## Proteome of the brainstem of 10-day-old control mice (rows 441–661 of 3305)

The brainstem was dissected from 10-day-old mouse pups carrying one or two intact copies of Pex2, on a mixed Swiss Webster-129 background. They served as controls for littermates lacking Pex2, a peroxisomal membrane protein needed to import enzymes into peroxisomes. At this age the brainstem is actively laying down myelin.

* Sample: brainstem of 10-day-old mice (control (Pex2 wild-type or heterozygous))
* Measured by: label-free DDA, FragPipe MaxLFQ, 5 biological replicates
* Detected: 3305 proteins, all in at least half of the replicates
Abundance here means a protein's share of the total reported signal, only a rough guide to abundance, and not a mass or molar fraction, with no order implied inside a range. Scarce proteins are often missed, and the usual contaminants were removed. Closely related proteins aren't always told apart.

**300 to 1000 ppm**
* Acadl [P51174]
* Acly [Q91V92]
* Acsbg1 [Q99PU5]
* Add1 [Q9QYC0]
* Adh5 [P28474]
* Aldh2 [P47738]
* Aldh5a1 [Q8BWF0]
* Amph [Q7TQF7]
* Ank2 [Q8C8R3]
* Anxa6 [P14824]
* Ap2a1 [P17426]
* Ap2s1 [P62743]
* Arf4 [P61750]
* Arf5 [P84084]
* Arpc4 [P59999]
* Asrgl1 [Q8C0M9]
* Atp2b1 [G5E829]
* Atp6v1h [Q8BVE3]
* Blmh [Q8R016]
* Cadps [Q80TJ1]
* Cand1 [Q6ZQ38]
* Capzb [P47757]
* Cd81 [P35762]
* Cdc42 [P60766]
* Clic4 [Q9QYB1]
* Cox6b1 [P56391]
* Cst3 [P21460]
* Dclk1 [Q9JLM8]
* Ddah1 [Q9CWS0]
* Dnm1l [Q8K1M6]
* Dpp6 [Q9Z218]
* Dynll2 [Q9D0M5]
* Eif4h [Q9WUK2]
* Epb41l3 [Q9WV92]
* Erp29 [P57759]
* Gmfb [Q9CQI3]
* Gnai1 [B2RSH2]
* Gsk3b [Q9WV60]
* Gstm5 [P48774]
* H2bc26 [Q8CGP0]
* Hnrnpc [Q9Z204]
* Hnrnpm [Q9D0E1]
* Hspa4l [P48722]
* Immt [Q8CAQ8]
* Khdrbs1 [Q60749]
* Lasp1 [Q61792]
* Map1lc3b [Q9CQV6]
* Mapre1 [Q61166]
* Matr3 [Q8K310]
* Msn [P26041]
* Mtch2 [Q791V5]
* Mtco1 [P00397]
* Mthfd1 [Q922D8]
* Myh10 [Q61879]
* Myl12b [Q3THE2]
* Myo5a [Q99104]
* Nap1l4 [Q78ZA7]
* Napb [P28663]
* Ndufa12 [Q7TMF3]
* Ndufa2 [Q9CQ75]
* Ndufa7 [Q9Z1P6]
* Ndufa9 [Q9DC69]
* Ndufs7 [Q9DC70]
* Ndufv1 [Q91YT0]
* Negr1 [Q80Z24]
* Nnt [Q61941]
* Ntm [Q99PJ0]
* Pa2g4 [P50580]
* Pdxk [Q8K183]
* Pgs1 [Q8BHF7]
* Psat1 [Q99K85]
* Psma3 [O70435]
* Psma4 [Q9R1P0]
* Psmb3 [Q9R1P1]
* Psmb5 [O55234]
* Psmb6 [Q60692]
* Psmd11 [Q8BG32]
* Qdpr [Q8BVI4]
* Rab1b [Q9D1G1]
* Rbmxl1 [Q91VM5]
* Rpl15 [Q9CZM2]
* Rpl34 [Q9D1R9]
* Rpl38 [Q9JJI8]
* Rplp2 [P99027]
* Rps11 [P62281]
* Rps15 [P62843]
* Rps17 [P63276]
* Rps24 [P62849]
* Sar1b [Q9CQC9]
* Scp2 [P32020]
* Sec22b [O08547]
* Septin6 [Q9R1T4]
* Sfxn5 [Q925N0]
* Slc25a18 [Q9DB41]
* Sod2 [P09671]
* Srsf3 [P84104]
* Syncrip [Q7TMK9]
* Tpm1 [P58771]
* Tst [P52196]
* Tubb6 [Q922F4]
* Ube2d3 [P61079]
* Ugt8 [Q64676]
* Vps35 [Q9EQH3]

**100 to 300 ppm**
* Acp1 [Q9D358]
* Actr1b [Q8R5C5]
* Adcy9 [P51830]
* Ahsg [P29699]
* Akr1a1 [Q9JII6]
* Akr1b1 [P45376]
* Alcam [Q61490]
* Anp32a [O35381]
* Anxa2 [P07356]
* Anxa5 [P48036]
* Ap2a2 [P17427]
* Apoe [P08226]
* Arl8a [Q8VEH3]
* Atp5mk [Q78IK2]
* Atp6v1d [P57746]
* Bcan [Q61361]
* Bsg [P18572]
* C1qbp [O35658]
* Cadm3 [Q99N28]
* Cadm4 [Q8R464]
* Calb2 [Q08331]
* Camk2g [Q923T9]
* Caprin1 [Q60865]
* Capza1 [P47753]
* Cds2 [Q99L43]
* Cnrip1 [Q5M8N0]
* Cotl1 [Q9CQI6]
* Cox7a2l [Q61387]
* Csrp1 [P97315]
* Ctsd [P18242]
* Cul3 [Q9JLV5]
* Cyrib [Q921M7]
* Dars1 [Q922B2]
* Dhx9 [O70133]
* Dnajc5 [P60904]
* Dync1li1 [Q8R1Q8]
* Echs1 [Q8BH95]
* Eif3d [O70194]
* Elavl4 [Q61701]
* Elp3 [Q9CZX0]
* Epb41l1 [Q9Z2H5]
* Etfa [Q99LC5]
* Exoc4 [O35382]
* Fkbp2 [P45878]
* Fkbp3 [Q62446]
* Glod4 [Q9CPV4]
* Glrx3 [Q9CQM9]
* Gpm6b [P35803]
* H1-0 [P10922]
* Hacd3 [Q8K2C9]
* Hadha [Q8BMS1]
* Hint1 [P70349]
* Hnrnpa0 [Q9CX86]
* Hpcal1 [P62748]
* Hprt1 [P00493]
* Kras [P32883]
* L1cam [P11627]
* Macroh2a2 [Q8CCK0]
* Maoa [Q64133]
* Map4 [P27546]
* Mapk1 [P63085]
* Me1 [P06801]
* Mocs3 [A2BDX3]
* Mtch1 [Q791T5]
* Nap1l1 [P28656]
* Ncam2 [O35136]
* Ndrg4 [Q8BTG7]
* Ndufb11 [O09111]
* Ndufs4 [Q9CXZ1]
* Necap1 [Q9CR95]
* Nfasc [Q810U3]
* Nono [Q99K48]
* Nova1 [Q9JKN6]
* Nrxn3 [Q6P9K9]
* Nsfl1c [Q9CZ44]
* Otub1 [Q7TQI3]
* Pfkp [Q9WUA3]
* Pgm1 [Q9D0F9]
* Phb1 [P67778]
* Ppp1ca [P62137]
* Prdx3 [P20108]
* Prep [Q9QUR6]
* Psma2 [P49722]
* Psma5 [Q9Z2U1]
* Psmb7 [P70195]
* Psmc1 [P62192]
* Psmd3 [P14685]
* Psmd6 [Q99JI4]
* Purb [O35295]
* Qki [Q9QYS9]
* Rab5a [Q9CQD1]
* Ranbp1 [P34022]
* Rap2a [Q80ZJ1]
* Rhob [P62746]
* Rpl18a [P62717]
* Rpl30 [P62889]
* Rpl35a [O55142]
* Rpn2 [Q9DBG6]
* Rps21 [Q9CQR2]
* Rps5 [P97461]
* Rufy3 [Q9D394]
* Sars1 [P26638]
* Septin3 [Q9Z1S5]
* Set [Q9EQU5]
* Slc25a22 [Q9D6M3]
* Slc6a9 [P28571]
* Sncg [Q9Z0F7]
* Snrpd3 [P62320]
* Srsf2 [Q62093]
* Stx12 [Q9ER00]
* Tardbp [Q921F2]
* Tbcb [Q9D1E6]
* Tecr [Q9CY27]
* Tnr [Q8BYI9]
* Tpm3 [P21107]
* Usp5 [P56399]
* Vapb [Q9QY76]
* Ybx1 [P62960]